== gbt, Glycine betaine transmethylase in Pseudomonas aeruginosa ==

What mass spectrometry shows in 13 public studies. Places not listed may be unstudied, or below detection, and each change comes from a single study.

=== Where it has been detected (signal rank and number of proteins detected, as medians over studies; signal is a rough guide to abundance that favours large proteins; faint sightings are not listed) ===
- cultured cells (Pseudomonas aeruginosa with Pseudomonas phage phiKZ) [rank 1100 of 3300 (1 study)]
- cultured cells [rank 1500 of 3000 (10 studies, middle half 1200 to 2200)]
- intracellular in epithelial cells (Pseudomonas aeruginosa with Homo sapiens) [rank 2200 of 4200 (1 study)]
- cultured cells (Pseudomonas aeruginosa with Pseudomonas phage WCHPA-P1) [rank 2300 of 3400 (1 study)]

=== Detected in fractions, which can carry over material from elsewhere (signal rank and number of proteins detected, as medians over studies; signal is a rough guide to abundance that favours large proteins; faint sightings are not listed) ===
- cultured cells, membranes [rank 39 of 430 (1 study)]
- cultured cells, extracellular vesicles [rank 160 of 1200 (1 study)]

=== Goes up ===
- Pseudomonas aeruginosa UCBPP-PA14 cells in MOPS minimal medium | nutrient-replete growth vs 48 h nitrogen starvation | 2.1× (n=4)

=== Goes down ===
- Pseudomonas aeruginosa cultured in LB medium to early stationary phase | oxaborole-resistant mutant 7 vs wild type | 2.3× (n=4)